CTGF – Connective tissue growth factor in Homo sapiens

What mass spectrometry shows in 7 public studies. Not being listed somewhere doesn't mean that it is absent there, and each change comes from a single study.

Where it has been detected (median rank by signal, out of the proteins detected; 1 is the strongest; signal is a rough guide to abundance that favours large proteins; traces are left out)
coronary artery smooth muscle cells  no. 670 of 4000 (1 study)
brain microvascular endothelial cells  no. 1100 of 4400 (2 studies, 400 to 1700)
blood platelets  no. 1200 of 4100 (1 study)
LM2 cells  no. 2900 of 7400 (1 study)

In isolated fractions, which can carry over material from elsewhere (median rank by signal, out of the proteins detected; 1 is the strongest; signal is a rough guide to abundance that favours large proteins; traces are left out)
brain microvascular endothelial cells, extracellular vesicles  no. 2 of 2900 (1 study)
cardiac fibroblasts, culture medium  no. 46 of 160 (1 study)

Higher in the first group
primary human brain microvascular endothelial cells expanded in culture; 100 µM paraquat (24 h) vs untreated: 2.2× (n=3)
pancreatic cells differentiated in vitro from human embryonic stem cell line HUES8; day 59 duct-like organoids vs day 13 pancreatic progenitors: 2× (n=3)